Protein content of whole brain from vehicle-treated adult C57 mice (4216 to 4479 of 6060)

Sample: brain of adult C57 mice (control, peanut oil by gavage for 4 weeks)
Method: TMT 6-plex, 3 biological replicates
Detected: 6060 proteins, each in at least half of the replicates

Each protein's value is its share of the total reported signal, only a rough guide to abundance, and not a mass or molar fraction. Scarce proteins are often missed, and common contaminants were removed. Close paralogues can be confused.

Camk1 (Calcium/calmodulin-dependent protein kinase type 1): 38 ppm; Fbxl15 (F-box/LRR-repeat protein 15): 38 ppm; P01878 (Ig alpha chain C region): 38 ppm; Frg1 (Protein FRG1): 38 ppm; Rbm17 (Splicing factor 45): 38 ppm; Smad5/Smad1 (Mothers against decapentaplegic homolog 5): 38 ppm; Dgat1 (Diacylglycerol O-acyltransferase 1): 38 ppm; Arid1b (AT-rich interactive domain-containing protein 1B): 38 ppm; Eef1akmt1 (EEF1A lysine methyltransferase 1): 38 ppm; Hmgb3 (High mobility group protein B3): 38 ppm; Znrd2 (Protein ZNRD2): 38 ppm; Myrip (Rab effector MyRIP): 38 ppm; Plekha1 (Pleckstrin homology domain-containing family A member 1): 38 ppm; Csnk1a1 (Casein kinase I isoform alpha): 38 ppm; Stau2 (Double-stranded RNA-binding protein Staufen homolog 2): 38 ppm; Ap3m1 (AP-3 complex subunit mu-1): 38 ppm; Vtn (Vitronectin): 38 ppm; Rad21 (Double-strand-break repair protein rad21 homolog): 38 ppm; Chac2 (Putative glutathione-specific gamma-glutamylcyclotransferase 2): 38 ppm; Pir (Pirin): 38 ppm; Ift81 (Intraflagellar transport protein 81 homolog): 38 ppm; Gspt2 (Eukaryotic peptide chain release factor GTP-binding subunit ERF3B): 38 ppm; Nsun2 (RNA cytosine C(5)-methyltransferase NSUN2): 38 ppm; Kifc2 (Kinesin-like protein KIFC2): 38 ppm; Bcat2 (Branched-chain-amino-acid aminotransferase, mitochondrial): 38 ppm; Tp53rkb (EKC/KEOPS complex subunit Tp53rkb): 38 ppm; Slc1a1 (Excitatory amino acid transporter 3): 38 ppm; Tnpo1 (Transportin-1): 38 ppm.
Tbc1d25 (TBC1 domain family member 25): 38 ppm; Mcoln1 (Mucolipin-1): 38 ppm; Stard10 (START domain-containing protein 10): 38 ppm; Csnk1g1 (Casein kinase I isoform gamma-1): 38 ppm; Pald1 (Paladin): 38 ppm; Tsc22d3 (TSC22 domain family protein 3): 38 ppm; Magohb/Magoh (Protein mago nashi homolog 2): 38 ppm; Susd2 (Sushi domain-containing protein 2): 38 ppm; Amacr (Alpha-methylacyl-CoA racemase): 38 ppm; Lamp5 (Lysosome-associated membrane glycoprotein 5): 38 ppm; Frmd5 (FERM domain-containing protein 5): 38 ppm; Htatip2 (Protein HTATIP2): 38 ppm; Tmem178a (Transmembrane protein 178A): 38 ppm; Thnsl2 (Threonine synthase-like 2): 38 ppm; Sgpp1 (Sphingosine-1-phosphate phosphatase 1): 38 ppm; Frmd8 (FERM domain-containing protein 8): 37 ppm; Glb1 (Beta-galactosidase): 37 ppm; Slc4a7 (Sodium bicarbonate cotransporter 3): 37 ppm; Kcnb2 (Potassium voltage-gated channel subfamily B member 2): 37 ppm; Tspan7 (Tetraspanin-7): 37 ppm; Ybx1 (Y-box-binding protein 1): 37 ppm; Pcbd1 (Pterin-4-alpha-carbinolamine dehydratase): 37 ppm; Zfyve19 (Abscission/NoCut checkpoint regulator): 37 ppm; Mycbp (c-Myc-binding protein): 37 ppm; Champ1 (Chromosome alignment-maintaining phosphoprotein 1): 37 ppm; Trmt10c (tRNA methyltransferase 10 homolog C): 37 ppm; Cdip1 (Cell death-inducing p53-target protein 1): 37 ppm; Depdc5 (GATOR1 complex protein DEPDC5): 37 ppm.
Erg28 (Ergosterol biosynthetic protein 28 homolog): 37 ppm; Trappc5 (Trafficking protein particle complex subunit 5): 37 ppm; Ckm (Creatine kinase M-type): 37 ppm; Apod (Apolipoprotein D): 37 ppm; Stom (Stomatin): 37 ppm; Pcif1 (mRNA (2'-O-methyladenosine-N(6)-)-methyltransferase): 37 ppm; Vps9d1 (VPS9 domain-containing protein 1): 37 ppm; Glipr2 (Golgi-associated plant pathogenesis-related protein 1): 37 ppm; Nup50 (Nuclear pore complex protein Nup50): 37 ppm; Dennd5b (DENN domain-containing protein 5B): 37 ppm; Itih1 (Inter-alpha-trypsin inhibitor heavy chain H1): 37 ppm; Lgmn (Legumain): 37 ppm; Xrcc6 (X-ray repair cross-complementing protein 6): 37 ppm; Rlbp1 (Retinaldehyde-binding protein 1): 37 ppm; Il1rap (Interleukin-1 receptor accessory protein): 37 ppm; Mapk8 (Mitogen-activated protein kinase 8): 37 ppm; Ankrd44 (Serine/threonine-protein phosphatase 6 regulatory ankyrin repeat subunit B): 37 ppm; Cyp4x1 (Cytochrome P450 4X1): 37 ppm; Kcnn2 (Small conductance calcium-activated potassium channel protein 2): 37 ppm; Sike1 (Suppressor of IKBKE 1): 37 ppm; Rnf7 (RING-box protein 2): 37 ppm; Pym1 (Partner of Y14 and mago): 37 ppm; Ythdc2 (3'-5' RNA helicase YTHDC2): 37 ppm; Dcun1d2 (DCN1-like protein 2): 37 ppm; Gcc1 (GRIP and coiled-coil domain-containing protein 1): 37 ppm; Get1 (Guided entry of tail-anchored proteins factor 1): 37 ppm; Serpinf2 (Alpha-2-antiplasmin): 37 ppm; Ramac (RNA guanine-N7 methyltransferase activating subunit): 37 ppm.
Pam16 (Mitochondrial import inner membrane translocase subunit TIM16): 37 ppm; Gprc5b (G-protein coupled receptor family C group 5 member B): 37 ppm; Uqcc3 (Ubiquinol-cytochrome-c reductase complex assembly factor 3): 37 ppm; Ndufa11 (NADH dehydrogenase [ubiquinone] 1 alpha subcomplex subunit 11): 37 ppm; Ccdc167 (Coiled-coil domain-containing protein 167): 37 ppm; Shh/Ihh (Sonic hedgehog protein): 37 ppm; Nasp (Nuclear autoantigenic sperm protein): 36 ppm; Extl3 (Exostosin-like 3): 36 ppm; Gpc4 (Glypican-4): 36 ppm; Praf2 (PRA1 family protein 2): 36 ppm; Arhgef10 (Rho guanine nucleotide exchange factor 10): 36 ppm; Sec61b (Protein transport protein Sec61 subunit beta): 36 ppm; Mcts1 (Malignant T-cell-amplified sequence 1): 36 ppm; Irf3 (Interferon regulatory factor 3): 36 ppm; Ankib1 (Ankyrin repeat and IBR domain-containing protein 1): 36 ppm; Bola2 (BolA-like protein 2): 36 ppm; Use1 (Vesicle transport protein USE1): 36 ppm; Rgs12 (Regulator of G-protein signaling 12): 36 ppm; Ppp2r2c (Serine/threonine-protein phosphatase 2A 55 kDa regulatory subunit B gamma isoform): 36 ppm; Nectin3 (Nectin-3): 36 ppm; Cab39l (Calcium-binding protein 39-like): 36 ppm; Dhrs4 (Dehydrogenase/reductase SDR family member 4): 36 ppm; Enpp4 (Bis(5'-adenosyl)-triphosphatase enpp4): 36 ppm; Frmpd4 (FERM and PDZ domain-containing protein 4): 36 ppm; Mul1 (Mitochondrial ubiquitin ligase activator of NFKB 1): 36 ppm; Trmu (Mitochondrial tRNA-specific 2-thiouridylase 1): 36 ppm; Tango2 (Transport and Golgi organization 2 homolog): 36 ppm; Ppp2r5b (Serine/threonine-protein phosphatase 2A 56 kDa regulatory subunit beta isoform): 36 ppm.
Fbxl17 (F-box/LRR-repeat protein 17): 36 ppm; Cstpp1 (Centriolar satellite-associated tubulin polyglutamylase complex regulator 1): 36 ppm; Txn2 (Thioredoxin, mitochondrial): 36 ppm; Polr2e (DNA-directed RNA polymerases I, II, and III subunit RPABC1): 36 ppm; Phyhd1 (Phytanoyl-CoA dioxygenase domain-containing protein 1): 36 ppm; Hmbs (Porphobilinogen deaminase): 36 ppm; Dpp7 (Dipeptidyl peptidase 2): 36 ppm; Gpt (Alanine aminotransferase 1): 36 ppm; Rab9a (Ras-related protein Rab-9A): 36 ppm; Plbd2 (Putative phospholipase B-like 2): 36 ppm; Uap1 (UDP-N-acetylhexosamine pyrophosphorylase): 36 ppm; Ankrd34b (Ankyrin repeat domain-containing protein 34B): 36 ppm; Prickle1 (Prickle-like protein 1): 36 ppm; Slc25a13 (Electrogenic aspartate/glutamate antiporter SLC25A13, mitochondrial): 36 ppm; Dnajc27 (DnaJ homolog subfamily C member 27): 36 ppm; H2-D1 (H-2 class I histocompatibility antigen, D-B alpha chain): 36 ppm; Amot (Angiomotin): 36 ppm; Spin1 (Spindlin-1): 36 ppm; Mapk8ip1 (C-Jun-amino-terminal kinase-interacting protein 1): 36 ppm; Gtf2f2 (General transcription factor IIF subunit 2): 36 ppm; Tnfrsf21 (Tumor necrosis factor receptor superfamily member 21): 36 ppm; Timm8b (Mitochondrial import inner membrane translocase subunit Tim8 B): 36 ppm; Scd2/Scd3/Scd1 (Stearoyl-CoA desaturase 2): 35 ppm; Hdhd3 (Haloacid dehalogenase-like hydrolase domain-containing protein 3): 35 ppm; G3bp1 (Ras GTPase-activating protein-binding protein 1): 35 ppm; Prom1 (Prominin-1): 35 ppm; Ikbkb (Inhibitor of nuclear factor kappa-B kinase subunit beta): 35 ppm; Sbf2 (Myotubularin-related protein 13): 35 ppm.
Bola3 (BolA-like protein 3): 35 ppm; Cd2ap (CD2-associated protein): 35 ppm; Pum2 (Pumilio homolog 2): 35 ppm; Nxn (Nucleoredoxin): 35 ppm; Hlcs (Biotin--protein ligase): 35 ppm; S100a11 (Protein S100-A11): 35 ppm; Scarb2 (Lysosome membrane protein 2): 35 ppm; Elmod2 (ELMO domain-containing protein 2): 35 ppm; Tigar (Fructose-2,6-bisphosphatase TIGAR): 35 ppm; Nfix/Nfib (Nuclear factor 1 X-type): 35 ppm; Ptpre (Receptor-type tyrosine-protein phosphatase epsilon): 35 ppm; Arhgef33 (Rho guanine nucleotide exchange factor 33): 35 ppm; Tnip1 (TNFAIP3-interacting protein 1): 35 ppm; Morn4 (MORN repeat-containing protein 4): 35 ppm; Grik3 (Glutamate receptor ionotropic, kainate 3): 35 ppm; Aars2 (Alanine--tRNA ligase, mitochondrial): 35 ppm; Pih1d1 (PIH1 domain-containing protein 1): 35 ppm; Bbs2 (BBSome complex member BBS2): 35 ppm; Pi4k2a (Phosphatidylinositol 4-kinase type 2-alpha): 35 ppm; Sez6 (Seizure protein 6): 35 ppm; Arhgef1 (Rho guanine nucleotide exchange factor 1): 35 ppm; Tspan14 (Tetraspanin-14): 35 ppm; Lrba (Lipopolysaccharide-responsive and beige-like anchor protein): 35 ppm; Cers1 (Ceramide synthase 1): 35 ppm; Gigyf1 (GRB10-interacting GYF protein 1): 35 ppm; Arl6ip4 (ADP-ribosylation factor-like protein 6-interacting protein 4): 35 ppm; Smpdl3b (Acid sphingomyelinase-like phosphodiesterase 3b): 35 ppm; Dyrk1a/Dyrk1b (Dual specificity tyrosine-phosphorylation-regulated kinase 1A): 35 ppm.
Ppm1f (Protein phosphatase 1F): 35 ppm; Fgfr2 (Fibroblast growth factor receptor 2): 35 ppm; N4bp1 (NEDD4-binding protein 1): 35 ppm; Fhip1b (FHF complex subunit HOOK-interacting protein 1B): 35 ppm; Slco1c1 (Solute carrier organic anion transporter family member 1C1): 35 ppm; Ranbp6 (Ran-binding protein 6): 35 ppm; Surf1 (Surfeit locus protein 1): 35 ppm; Lrrc4b (Leucine-rich repeat-containing protein 4B): 35 ppm; Satb1 (DNA-binding protein SATB1): 35 ppm; Pja1 (E3 ubiquitin-protein ligase Praja-1): 35 ppm; Trmt6 (tRNA (adenine(58)-N(1))-methyltransferase non-catalytic subunit TRM6): 35 ppm; Ston2 (Stonin-2): 35 ppm; Cwc15 (Spliceosome-associated protein CWC15 homolog): 35 ppm; Snrpg (Small nuclear ribonucleoprotein G): 35 ppm; Cth (Cystathionine gamma-lyase): 35 ppm; Ilkap (Integrin-linked kinase-associated serine/threonine phosphatase 2C): 35 ppm; Lrrn1 (Leucine-rich repeat neuronal protein 1): 34 ppm; Cntn3 (Contactin-3): 34 ppm; Mrps21 (Small ribosomal subunit protein bS21m): 34 ppm; Tmem35a/Galnt5 (Novel acetylcholine receptor chaperone): 34 ppm; Mob1a/Mob1b (MOB kinase activator 1A): 34 ppm; Ptp4a2 (Protein tyrosine phosphatase type IVA 2): 34 ppm; Hdhd5 (Haloacid dehalogenase-like hydrolase domain-containing 5): 34 ppm; Taf9b/Taf9 (Transcription initiation factor TFIID subunit 9B): 34 ppm; Dpm3 (Dolichol-phosphate mannosyltransferase subunit 3): 34 ppm; Adck5 (Uncharacterized aarF domain-containing protein kinase 5): 34 ppm; Slc6a15 (Sodium-dependent neutral amino acid transporter B(0)AT2): 34 ppm; Mien1 (Migration and invasion enhancer 1): 34 ppm.
Hexim1 (Protein HEXIM1): 34 ppm; Pdcl3 (Phosducin-like protein 3): 34 ppm; Ago1/Ago4 (Protein argonaute-1): 34 ppm; Arl1 (ADP-ribosylation factor-like protein 1): 34 ppm; Commd4 (COMM domain-containing protein 4): 34 ppm; Crebbp (Histone lysine acetyltransferase CREBBP): 34 ppm; Phf20l1 (PHD finger protein 20-like protein 1): 34 ppm; Chchd1 (Small ribosomal subunit protein mS37): 34 ppm; Rbm42 (RNA-binding protein 42): 34 ppm; Rnf114 (E3 ubiquitin-protein ligase RNF114): 34 ppm; Acot8 (Acyl-coenzyme A thioesterase 8): 34 ppm; Lrfn3 (Leucine-rich repeat and fibronectin type-III domain-containing protein 3): 34 ppm; Cox14 (Cytochrome c oxidase assembly protein COX14): 34 ppm; Pip4p1 (Type 1 phosphatidylinositol 4,5-bisphosphate 4-phosphatase): 34 ppm; Crocc2 (Ciliary rootlet coiled-coil protein 2): 34 ppm; Znf532 (Zinc finger protein 532): 34 ppm; Sec63 (Translocation protein SEC63 homolog): 34 ppm; Nalcn (Sodium leak channel NALCN): 34 ppm; Cybc1 (Cytochrome b-245 chaperone 1): 34 ppm; Cops8 (COP9 signalosome complex subunit 8): 34 ppm; Hs1bp3 (HCLS1-binding protein 3): 34 ppm; Map1lc3b (Microtubule-associated protein 1 light chain 3 beta): 34 ppm; Uckl1 (Uridine-cytidine kinase-like 1): 34 ppm; Ubr2 (E3 ubiquitin-protein ligase UBR2): 34 ppm; Nt5m (5'(3')-deoxyribonucleotidase, mitochondrial): 34 ppm; Lpin2 (Phosphatidate phosphatase LPIN2): 34 ppm; Gpaa1 (GPI-anchor transamidase component GPAA1): 34 ppm; Nos1ap (Carboxyl-terminal PDZ ligand of neuronal nitric oxide synthase protein): 34 ppm.
Khdrbs2 (KH domain-containing, RNA-binding, signal transduction-associated protein 2): 34 ppm; Ift70b/Ift70a1/Ift70a2 (Intraflagellar transport protein 70B): 34 ppm; Rabgap1l (Rab GTPase-activating protein 1-like): 33 ppm; Yjefn3 (YjeF N-terminal domain-containing protein 3): 33 ppm; Sytl2 (Synaptotagmin-like protein 2): 33 ppm; Eif5a2 (Eukaryotic translation initiation factor 5A-2): 33 ppm; Cnbp (CCHC-type zinc finger nucleic acid binding protein): 33 ppm; Pcna (Proliferating cell nuclear antigen): 33 ppm; mt-Nd2 (NADH-ubiquinone oxidoreductase chain 2): 33 ppm; Csk (Tyrosine-protein kinase CSK): 33 ppm; Vamp7 (Vesicle-associated membrane protein 7): 33 ppm; Porcn (Protein-serine O-palmitoleoyltransferase porcupine): 33 ppm; Zbtb8os (Protein archease): 33 ppm; Rab31 (Ras-related protein Rab-31): 33 ppm; Dapk3 (Death-associated protein kinase 3): 33 ppm; Mfge8 (Lactadherin): 33 ppm; Rbm4 (RNA-binding protein 4): 33 ppm; Mre11 (Double-strand break repair protein MRE11): 33 ppm; Tdrp (Testis development-related protein): 33 ppm; C1qc (Complement C1q subcomponent subunit C): 33 ppm; Sfr1 (Swi5-dependent recombination DNA repair protein 1 homolog): 33 ppm; Tle1/Tle4 (Transducin-like enhancer protein 1): 33 ppm; Rabepk (Rab9 effector protein with kelch motifs): 33 ppm; Crot (Peroxisomal carnitine O-octanoyltransferase): 33 ppm; Apoa4 (Apolipoprotein A-IV): 33 ppm; Atp9b (Probable phospholipid-transporting ATPase IIB): 33 ppm; Vma22 (Vacuolar ATPase assembly protein VMA22): 33 ppm; Nrbf2 (Nuclear receptor-binding factor 2): 33 ppm.
Psmf1 (Proteasome inhibitor PI31 subunit): 33 ppm; Alg1 (Chitobiosyldiphosphodolichol beta-mannosyltransferase): 33 ppm; Ankrd28 (Serine/threonine-protein phosphatase 6 regulatory ankyrin repeat subunit A): 33 ppm; Thtpa (Thiamine-triphosphatase): 33 ppm; Hmgb2 (High mobility group protein B2): 33 ppm; Gabarapl1 (Gamma-aminobutyric acid receptor-associated protein-like 1): 33 ppm; Atp11a (Phospholipid-transporting ATPase IH): 33 ppm; Lsm3 (U6 snRNA-associated Sm-like protein LSm3): 33 ppm; Fam110b (Protein FAM110B): 33 ppm; Ids (Iduronate 2-sulfatase): 32 ppm; Papss2 (Bifunctional 3'-phosphoadenosine 5'-phosphosulfate synthase 2): 32 ppm; Aqp1 (Aquaporin-1): 32 ppm.